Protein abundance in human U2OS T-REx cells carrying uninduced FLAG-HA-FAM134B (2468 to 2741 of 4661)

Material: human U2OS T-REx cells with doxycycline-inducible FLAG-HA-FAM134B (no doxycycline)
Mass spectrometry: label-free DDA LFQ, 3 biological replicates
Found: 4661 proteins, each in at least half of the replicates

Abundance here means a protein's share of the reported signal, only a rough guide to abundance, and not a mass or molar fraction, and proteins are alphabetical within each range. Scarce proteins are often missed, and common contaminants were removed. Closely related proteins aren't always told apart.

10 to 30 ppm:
AAAS
ABCB7
ACSL1
ADD3
ADO
AGFG1
ALDH3A2
AMPH
ANAPC7
ANKRD52
AP3S1
APC
ARAF
ARFGAP3
ARHGAP17
ARHGEF1
ARHGEF18
ARIH1
ARL2
ATG9A
ATP1A2
BABAM1
BABAM2
BCLAF1
BIRC6
BNIP2
BUB1B
BUD23
C11orf54
CAMK4
CCDC51
CCS
CDA
CDK5RAP1
CEP170
CHEK1
CHMP7
CHP1
CHRAC1
CHTF8
CLU
COA7
COPS7B
COQ5
COQ9
COX17
COX5B
CPPED1
CPT2
CRNKL1
CSPG4
CTSL
CUTC
DBR1
DCTN6
DDX18
DDX24
DERA
DHODH
DHX16
DIS3L2
DNAJB5
DNAJC19
DPF2
DPH2
DPP9
DPYSL4
DUS3L
ECH1
EIF1AD
EIF2D
EMC8
ENO3
EPS15
EPS15L1
EXOC6B
EXOC8
EXOSC5
FAF2
FASTKD5
FLAD1
FN3KRP
FNBP1
G3BP2
GATD1
GCDH
GET4
GGA1
GGA3
GLA
GLMN
GLTP
GMDS
GNA13
GNAI3
GOLGA2
GOLGA4
GOPC
GORASP2
GPATCH8
GPT2
GRN
GSDME
GSPT2
H1-1
HAGH
HDAC6
HDAC7
HEATR5B
HIKESHI
HINT2
HM13
HNRNPLL
HZGJ
INTS11
INTS13
INTS9
ITCH
KDM1A
KGD4
KIF21A
LAMC1
LAMP2
LARP4
LCP1
LMCD1
LPCAT1
LPIN1
LRP1
LRRFIP2
MACROD1
MAP1A
MBD3
MEAK7
MED1
MED15
MED18
METTL1
METTL2A
MGME1
MMADHC
MNAT1
MRM1
MRPL10
MRPL27
MRPL40
MRTFB
MYO9A
NAA38
NACC1
NBEAL2
NDUFB6
NDUFS2
NDUFS8
NECAP1
NECTIN2
NEDD4
NF1
NFXL1
NR3C1
NUFIP2
NUP205
ORC6
OSBPL10
PACSIN3
PAIP2
PALS2
PAPOLA
PARP9
PARVG
PBDC1
PC
PDCD2
PDCD2L
PDXP
PGAM5
PHKA1
PIGS
PIGT
PKP2
PM20D2
PNN
POLR2G
PPIL3
PPIL4
PPP4C
PPWD1
PREPL
PRKRA
PRPS2
PSME4
PSMG1
PSMG3
PTER
PTPN12
QSOX2
RAB11FIP5
RAB3B
RAI14
RBBP9
RBM10
RBM38/RBM24
RDH14
RFC1
RFK
RHEB
RIPK1
RNF181
RNF2
RO60
RPS6KB1
RRBP1
SAP30BP
SAR1B
SARS2
SDAD1
SEC24A
SEC61B
SEC61G
SERPINB8
SKA3
SLC25A15
SMAD3
SNAPIN
SNX17
SPAG7
SPATS2L
SQLE
SRA1
SRGAP2/SRGAP2B
SRPK1
STAM2
STAT2
STX16
STX7
STXBP3
STXBP6
SUMO1
SUPV3L1
TAOK1
TBC1D23
TBL2
TFIP11
TIMM8A
TIMM9
TM9SF4
TMEM263
TNPO2
TPRKB
TRADD
TRIM21
TUFT1
TUT1
TXN2
UAP1L1
UBFD1
USP3
VAMP3
VDAC3
VMP1
VPS25
WASH3P/WASH2P/WASHC1/…
WASHC2A/WASHC2C
WASHC5
WDR48
WFS1
WIPI2
WRAP53
YES1
ZC3H4
ZFPL1
ZFYVE19
ZNF185
ZWILCH